Mrps17 (Small ribosomal subunit protein uS17m) in Mus musculus

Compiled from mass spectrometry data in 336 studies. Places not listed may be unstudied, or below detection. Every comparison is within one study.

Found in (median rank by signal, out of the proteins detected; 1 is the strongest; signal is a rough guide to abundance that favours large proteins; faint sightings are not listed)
- KP-1 cells  no. 300 of 3600 (1 study)
- KPK cells  no. 830 of 3700 (1 study)
- cardiomyocytes  no. 1200 of 5800 (2 studies, 1000 to 1300)
- C2C12 myotubes  no. 1200 of 5300 (2 studies, 800 to 1600)
- pluripotent stem cells  no. 1400 of 7000 (1 study)
- hepatoma cells  no. 1600 of 8600 (1 study)
- hematopoietic progenitor cells  no. 1400 of 6600 (1 study)
- small cell lung cancer cells  no. 1400 of 5700 (1 study)
- E0771 cells  no. 1500 of 6000 (1 study)
- liver-recruited macrophages  no. 1400 of 4600 (1 study)
- intestinal epithelial cells  no. 1800 of 7300 (1 study)
- intestinal crypts  no. 1500 of 4100 (1 study)
- glomerulus  no. 2000 of 7400 (2 studies)
- brown adipose tissue  no. 1600 of 5000 (8 studies, middle half 1200 to 2200)
- small intestine  no. 2000 of 6900 (1 study)
- Hepa 1-6 cells  no. 1900 of 6100 (2 studies, 1300 to 2400)
- BV-2 cells  no. 1900 of 6100 (4 studies, 1400 to 3600)
- Neuro-2a cells  no. 2000 of 6900 (3 studies, 1700 to 2700)
- colon  no. 2300 of 8800 (3 studies, 2300 to 4900)
- intestinal organoids  no. 1800 of 5300 (2 studies, 1700 to 1900)
- BMA3.1A7 cells  no. 1900 of 5500 (1 study)
- Hoxb8-derived macrophages  no. 1800 of 5100 (2 studies, 1700 to 1900)
- right ventricle  no. 1800 of 4900 (3 studies, 1500 to 2700)
- primary neurons  no. 2400 of 9200 (1 study)
- peritoneal macrophages  no. 2100 of 6800 (1 study)
- left ventricle  no. 1800 of 4900 (4 studies, 1700 to 3000)
- heart left ventricle  no. 1700 of 4200 (3 studies, 1100 to 2400)
- kidney tubules  no. 2000 of 6100 (2 studies, 2000 to 2100)
- jejunum  no. 2300 of 7600 (2 studies, 1700 to 2900)
- right atrium  no. 2000 of 5500 (2 studies, 1500 to 2600)
- left atrium  no. 2000 of 5300 (2 studies, 1600 to 2400)
- J774A.1 cells  no. 2200 of 5900 (1 study)
- IMG microglial cells  no. 2500 of 7700 (2 studies, 1800 to 3200)
- heart  no. 2000 of 4800 (15 studies, middle half 1900 to 2400)
- Pfa1 embryonic fibroblasts  no. 1500 of 2800 (1 study)
- primary myoblasts  no. 2100 of 5000 (2 studies, 1900 to 2300)
- colon epithelial cells  no. 2200 of 5800 (4 studies, 1600 to 2700)
- immortalized bone marrow-derived macrophages  no. 1900 of 4300 (4 studies, 1800 to 2200)
- splenic red pulp macrophages  no. 2400 of 6400 (1 study)
- cerebellum  no. 2500 of 6500 (2 studies, 2400 to 2500)
- adipose tissue  no. 2500 of 6500 (1 study)
- embryonic fibroblasts  no. 2500 of 6700 (15 studies, middle half 2100 to 2800)
- muscle-tendon junction  no. 1800 of 3400 (1 study)
- Y1 cells  no. 1800 of 3400 (1 study)
- spinal cord neural stem cells  no. 2300 of 5400 (1 study)
- T cells  no. 2700 of 7400 (1 study)
- soleus muscle  no. 2200 of 4800 (3 studies, 1700 to 2900)
- hepatocytes  no. 2200 of 4900 (4 studies, 850 to 3700)
- C2C12 cells  no. 2500 of 6100 (2 studies, 1700 to 3200)
- hippocampal neurons  no. 2700 of 7300 (2 studies)
- cortical neurons  no. 2300 of 5400 (4 studies, 2200 to 5500)
- neuroblastoma tumor  no. 2900 of 8200 (2 studies, 2400 to 3400)
- Ba/F3 cells  no. 2200 of 4900 (3 studies, 2000 to 3300)
- oocytes  no. 2200 of 4700 (2 studies, 2100 to 2300)
- pancreatic epithelial cells  no. 2400 of 5400 (1 study)
- spinal cord macrophages  no. 3000 of 8400 (1 study)
- CD4+ T cells  no. 2800 of 7100 (5 studies, 2000 to 4700)
- thymus  no. 3000 of 7800 (3 studies, 1800 to 5500)
- large intestine  no. 2900 of 7300 (1 study)
- cardiac outflow tract  no. 2700 of 6200 (1 study)
- primary hepatocytes  no. 2400 of 4900 (2 studies, 1700 to 3100)
- kidney  no. 2700 of 6200 (14 studies, middle half 2000 to 3200)
- RAW264.7 cells  no. 2500 of 5300 (3 studies, 2400 to 3100)
- NIH-3T3 cells  no. 2800 of 6800 (3 studies, 2400 to 4400)
- embryonic stem cells  no. 2500 of 5000 (23 studies, middle half 1600 to 2700)
- pancreatic cancer cells  no. 3000 of 7100 (1 study)
- mixed forebrain culture  no. 2000 of 3300 (1 study)
- MIN6 cells  no. 3200 of 8300 (1 study)
- small intestine epithelium  no. 2500 of 4900 (1 study)
- preCFU-E bone marrow progenitors  no. 2400 of 4400 (1 study)
- brain endothelial cells  no. 3000 of 7200 (1 study)
- hippocampus  no. 2900 of 6600 (9 studies, middle half 2800 to 4200)
- skeletal muscle  no. 2300 of 4200 (6 studies, 1800 to 4200)
- gastric epithelial cells  no. 2400 of 4400 (1 study)
- liver  no. 2800 of 5700 (48 studies, middle half 2300 to 3000)
- CD8+ T cells  no. 3000 of 6800 (9 studies, middle half 2500 to 3100)
- fibroblasts  no. 3000 of 6400 (2 studies, 1800 to 4100)
- dentate gyrus  no. 2600 of 4700 (1 study)
- microglia  no. 3300 of 7400 (3 studies, 1900 to 6400)
- cecum  no. 2500 of 4200 (1 study)
- spermatogonia  no. 3000 of 5900 (2 studies, 2400 to 3500)
- osteoclasts  no. 2300 of 3400 (1 study)
- macrophages  no. 2900 of 5500 (2 studies, 2600 to 3300)
- cultured hippocampal neurons  no. 2700 of 4400 (1 study)
- B cells  no. 3300 of 6800 (2 studies, 2900 to 3700)
- GT1-7 cells  no. 2500 of 3700 (1 study)
- subcutaneous adipose tissue  no. 3800 of 8700 (1 study)
- B16-F10 cells  no. 3500 of 7400 (1 study)
- cultured microglia  no. 3400 of 7000 (1 study)
- muscle  no. 2400 of 3500 (1 study)
- spleen  no. 3700 of 8200 (6 studies, 2100 to 5900)
- reprogrammed hepatocytes  no. 2500 of 3800 (1 study)
- blastocyst  no. 2900 of 5100 (2 studies, 2900 to 3000)
- intestine  no. 3700 of 8000 (1 study)
- LLC cells  no. 3100 of 5500 (1 study)
- cortical cultures  no. 2700 of 4200 (1 study)
- AML12 cells  no. 2700 of 4100 (3 studies, 2500 to 3300)
- MEF cells  no. 3000 of 5100 (1 study)
- immortalized macrophages  no. 3000 of 4900 (1 study)
- B16 cells  no. 3200 of 5600 (1 study)
- colon epithelium (Mus musculus with Citrobacter rodentium)  no. 3400 of 6300 (1 study)
- mIMCD-3 cells  no. 2900 of 4700 (1 study)
- embryonic cerebral cortex  no. 3100 of 5300 (1 study)
- LM3 cells  no. 3300 of 5800 (1 study)
- blood progenitor cells  no. 4000 of 8300 (1 study)
- bone marrow-derived macrophages  no. 3500 of 6300 (4 studies, 2700 to 5100)
- brain  no. 3600 of 6900 (15 studies, middle half 2800 to 4500)
- anterior presomitic mesoderm  no. 3800 of 7500 (1 study)
- ovary  no. 3600 of 6900 (2 studies, 3300 to 3900)
- stomach  no. 3800 of 7700 (3 studies, 3200 to 4600)
- preMegE bone marrow progenitors  no. 2900 of 4200 (1 study)
- bEnd.3 cells  no. 3200 of 5300 (2 studies, 3000 to 3400)
- somites  no. 3800 of 7500 (1 study)
- ML-1 cells  no. 3700 of 7000 (1 study)
- embryo head  no. 3800 of 7400 (1 study)
- gonadal adipose tissue  no. 3600 of 6400 (1 study)
- neural stem cells  no. 3600 of 6500 (2 studies, 2700 to 4500)
- marginal zone B cells  no. 3200 of 4900 (1 study)
- splenic marginal zone B cells  no. 3200 of 4900 (1 study)
- retinal progenitor cells  no. 3100 of 4700 (1 study)
- gastruloids  no. 3200 of 5000 (1 study)
- visceral adipose tissue  no. 4300 of 8700 (1 study)
- tenocytes  no. 3700 of 6200 (1 study)
- pancreas  no. 4000 of 7400 (2 studies, 4000 to 4100)
- prefrontal cortex  no. 3500 of 5600 (2 studies, 2700 to 4300)
- lung fibroblasts  no. 4000 of 7100 (1 study)
- iKras PDAC cells  no. 3400 of 5100 (1 study)
- spinal cord stem cell cultures  no. 3300 of 4900 (1 study)
- cytotoxic T cells  no. 3900 of 6600 (5 studies, 2900 to 4100)
- distal colon  no. 3700 of 6000 (1 study)
- retina  no. 3900 of 6100 (1 study)
- proximal colon  no. 3900 of 5900 (1 study)
- posterior presomitic mesoderm  no. 4300 of 7400 (1 study)
- spleen B cells  no. 3900 of 5900 (2 studies, 3600 to 4200)
- testis  no. 4700 of 8500 (2 studies, 3900 to 5500)
- spermatocytes  no. 4300 of 7000 (1 study)
- preosteoclasts  no. 3800 of 5600 (1 study)
- epididymal white adipose tissue  no. 4000 of 6200 (3 studies, 2600 to 4900)
- ileum  no. 4000 of 6100 (1 study)
- activated B cells  no. 4600 of 7800 (2 studies, 3900 to 5300)
- cerebral cortex  no. 4400 of 7000 (5 studies, 1600 to 5400)
- subcutaneous white adipose tissue  no. 4400 of 7100 (2 studies, 3400 to 5300)
- diaphragm  no. 4100 of 6100 (1 study)
- gonadal white adipocytes  no. 4600 of 7600 (1 study)
- round spermatids  no. 4400 of 7000 (1 study)
- MH22a cells  no. 4200 of 6300 (1 study)
- lung  no. 4600 of 7300 (4 studies, 3700 to 5500)
- MutuDC cells  no. 4400 of 6400 (1 study)
- striatum  no. 5200 of 8300 (2 studies, 4800 to 5700)
- thalamus  no. 5400 of 8800 (1 study)

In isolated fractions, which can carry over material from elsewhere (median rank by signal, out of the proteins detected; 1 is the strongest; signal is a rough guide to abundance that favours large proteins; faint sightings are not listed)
- heart, mitochondria  no. 350 of 1300 (1 study)
- brown adipocytes, mitochondria  no. 670 of 3200 (1 study)
- small intestinal epithelial cells, membranes  no. 970 of 6400 (1 study)
- mesothelial cells, membranes  no. 990 of 6000 (1 study)
- hepatic stellate cells, membranes  no. 830 of 3900 (1 study)
- C2C12 cells, cytoplasm  no. 1600 of 6900 (1 study)
- kidney, nuclear extract  no. 1900 of 7200 (1 study)

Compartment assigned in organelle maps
- mitochondrion  cortical neurons, E14TG2a cells

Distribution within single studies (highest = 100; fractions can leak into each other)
- left ventricle 100, right ventricle 91, left atrium 45, right atrium 38
- kidney 100, thymus 23, spleen 16
- BV-2 cells 100, cultured microglia 21, microglia 9
- kidney 100, liver 94, brain 55
- heart 100, kidney 91, liver 82, large intestine 57, down to bone marrow 34
- fractions of 4T1 cells: motile vesicles 100, blebbisomes 79, 2800 g pellet 23, large extracellular vesicles 6

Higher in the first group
- mouse oocytes and preimplantation embryos; 8-cell embryo vs 4-cell embryo: 2.9× (n=3)
- primary B cells from mouse lymph nodes, activated in culture; LPS + IL-4 stimulation vs naive: 2× (n=3)
- B cells purified from lymph nodes of adult C57BL/6 mice; anti-IgM (40 h) vs naive: 2.1× (n=3)
- B cells purified from lymph nodes of adult C57BL/6 mice; anti-IgM + anti-CD40 (40 h) vs naive: 2.4× (n=3)
- B cells purified from lymph nodes of adult C57BL/6 mice; anti-IgM + anti-CD40 + IL-4 (40 h) vs naive: 2.2× (n=3)
- B cells purified from lymph nodes of adult C57BL/6 mice; anti-IgM + IL-4 (40 h) vs naive: 1.8× (n=3)
- blastocysts from C57BL/6J female x PWK/PhJ male mice, cultured in vitro from 8-cell embryos vs full-grown oocytes of C57BL/6J female mice; blastocyst vs full-grown oocyte: 2.3× (n=2)
- FACS-sorted blood progenitor cells from mice; GATA-2 -77 enhancer mutant vs wild type: 1.6× (n=3)
- primary CD4+ T cells from mice transduced with an empty vector; CD3/CD28 activation for 24 h vs non-stimulated, empty vector: 1.5× (n=4)
- primary CD4+ T cells from mice transduced with an empty vector; CD3/CD28 activation for 48 h vs non-stimulated, empty vector: 2.1× (n=4)
- immortalized mouse embryonic fibroblasts; Lonp1 siRNA knockdown (48 h) vs non-targeting siRNA: 1.6× (n=3)
- mouse embryonic fibroblasts; CLPP siRNA vs control, both treated with 1.5 mM IMT for 48 h: 1.5× (n=4)
- gastrocnemius muscle of adult male mice; muscle-specific Taz knockout vs wild type, both on high-fat control diet: 1.5× (n=5)
- Percoll-purified mitochondria from hearts of mice; Mterf4 knockout vs control: 2.4× (n=4)
- Percoll-purified mitochondria from hearts of mice; Lrpprc knockout vs control: 1.8× (n=3)
- Percoll-purified mitochondria from hearts of mice; Lrpprc knockout vs control at 7 weeks of age: 1.5× (n=4)
- hippocampus of 10-week-old male mice; CMTR1 conditional knockout (Emx1-Cre) vs wild type: 1.3× (n=4)
- cultured mouse keratinocytes co-cultured with dermal fibroblasts; Foxn1 overexpression vs GFP control, both in hypoxia: 1.6×
- kidney of C57BL/6J mice; 4 weeks vs 1 week of age: 1.6× (n=10)
- cytoplasmic fraction of livers from 3-month-old C57BL/6 mice; p62 T352A knock-in vs p62 wild type, both with hepatocyte Atg7 knockout: 1.7×
- liver of mice; long-acting glucagon analogue vs vehicle, chow diet: 1.6× (n=4)
- distant normal liver tissue of mice with hepatocellular carcinoma; HCC recurrence vs no recurrence: 1.7× (n=7)
- allograft tumors of mouse melanoma cells grown in C57BL/6 mice; Ndufs4 knockout vs non-targeting control: 1.5× (n=4)
- naive CD4+ T cells purified from spleens of mice; 24 h activation with anti-CD3/CD28 vs resting, young mice: 2.8× (n=3)
- primary hepatocytes isolated from liver of adult male C57BL/6NTac mice and 2D-cultured vs liver of adult male C57BL/6NTac mice; 24 h 2D culture of primary hepatocytes vs whole liver: quantified only in Cultured 24 h (n=8)
- sorted male germ cells from mouse testis; zygotene vs leptotene spermatocytes: 1.6× (n=3)
- subcutaneous white adipose tissue of male C57BL/6J mice; cold (5 °C) vs thermoneutral (30 °C), 3 weeks: 3× (n=5)

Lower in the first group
- splenic follicular B cells from mice, sorted and activated in culture with anti-IgM and IL-4 for 24 h; Myc knockout vs control: 1.7× (n=3)
- membrane fraction of bone marrow cells from INR leukemic mice co-cultured with bone marrow endothelial cells; Compound 27 Elovl1 inhibitor (7 days) vs vehicle: 8.1× (n=3)
- C2C12 mouse myotubes; sorafenib vs DMSO: 1.8× (n=3)
- CD8 T cells from spleen of mice; Ant2 knockout vs wild type: quantified only in Wild type (n=5)
- in vitro activated cytotoxic T lymphocytes from mouse, maintained in IL-2; Usp30 knockout vs wild type, IL-2 maintained: 7× (n=4)
- in vitro activated cytotoxic T lymphocytes from mouse, maintained in IL-2; Usp30 knockout vs wild type, both restimulated with anti-CD3 for 4.5 h: 5.7× (n=4)
- in vitro activated cytotoxic T lymphocytes from mouse, maintained in IL-2; Usp30 knockout vs wild type, both restimulated with anti-CD3 for 4.5 h plus cycloheximide: 6.8× (n=4)
- mouse embryonic fibroblasts; 1.5 mM IMT (48 h) vs untreated control: 2.5× (n=4)
- ZFP143-FKBP knock-in E14 mouse embryonic stem cells; dTAG-V1 (24 h) vs DMSO: 1.9× (n=4)
- ultrapure mitochondria isolated from hearts of 17-week-old mice; Ssbp1 knockout vs control: 1.7× (n=5)
- heart tissue of mice; heterozygous Chchd10 mutant knock-in vs wild type: 1.8× (n=4)
- Percoll-purified mitochondria from hearts of mice; Polrmt knockout vs control: 3.1× (n=9)
- Percoll-purified mitochondria from hearts of mice; Twnk knockout vs control: 2.3× (n=3)
- kidney of adult mice; unilateral ureteral obstruction vs sham operation: quantified only in Sham (n=5)
- liver tissue of adult male C57BL/6N mice on a chow diet; IMT vs vehicle, both on a chow diet: 4.3× (n=3)
- liver tissue of adult male C57BL/6N mice on a high-fat diet; IMT vs vehicle, both on a high-fat diet: 3.9× (n=3)
- ultrapure mitochondria isolated from liver of adult male C57BL/6N mice on a chow diet; IMT vs vehicle, both on a chow diet: 3.6× (n=3)
- ultrapure mitochondria isolated from liver of adult male C57BL/6N mice on a high-fat diet; IMT vs vehicle, both on a high-fat diet: 4.5× (n=3)
- cytoplasmic fraction of livers from 3-month-old C57BL/6 mice; hepatocyte-specific Atg7 knockout vs control: 2×
- cytoplasmic fraction of livers from 3-month-old C57BL/6 mice; hepatocyte Atg7 knockout with p62 S351A vs control: 2.5×
- oocyte-like cells (mini-oocytes) induced in culture from mouse embryonic stem cells vs fully grown oocytes collected from ovaries of mice; 4F mini-oocytes (day 21) vs in vivo fully grown oocytes: 2.8× (n=3)
- oocytes isolated from mouse ovaries; postnatal day 15 vs day 10: 2× (n=6)
- right ventricle of mice; Pkp2 conditional knockout vs control: 1.6× (n=5)
- skeletal muscle of C57BL/6N mice; CAG-TFAM overexpression vs control: 2.6× (n=4)
- spleen of C57BL/6J mice; 4 weeks vs 1 week of age: 1.5× (n=10)

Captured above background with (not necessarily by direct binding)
- APEX2 proximity-labelling streptavidin pull-downs from mouse C2C12 myoblasts; Twinkle-APEX2 vs empty vector: quantified only in Twinkle-APEX2 (n=3)
- APEX2 proximity-labelling streptavidin pull-downs from mouse C2C12 myoblasts; Twinkle-K320E-APEX2 vs empty vector: quantified only in K320E-APEX2 (n=3)
- anti-pSer2-RNAPII immunoprecipitates from mouse embryonic fibroblasts vs anti-IgG control immunoprecipitates from mouse embryonic fibroblasts; pSer2-RNAPII pull-down vs IgG control: quantified only in pSer2-RNAPII IP (n=3)

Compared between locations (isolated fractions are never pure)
- extracellular vesicles from mouse 4T1 breast cancer cells; MoVes vs small EVs: quantified only in MoVes (n=3)
- extracellular vesicles from mouse 4T1 breast cancer cells; MoVes vs large EVs: 13× higher (n=3)
- Mus musculus; kidney vs brain: 1.8× higher (n=2)
- heart tissue of mice; left atrium vs left ventricle: 2× lower (n=3)
- Mus musculus; liver vs brain: 1.7× higher (n=2)
- Mus musculus nuclear extract; lung vs liver, ZT7: 3.7× lower (n=3)
- Mus musculus; pDC vs cDC2: 2.4× lower (n=4)
- heart tissue of mice; right atrium vs right ventricle: 2.2× lower (n=3)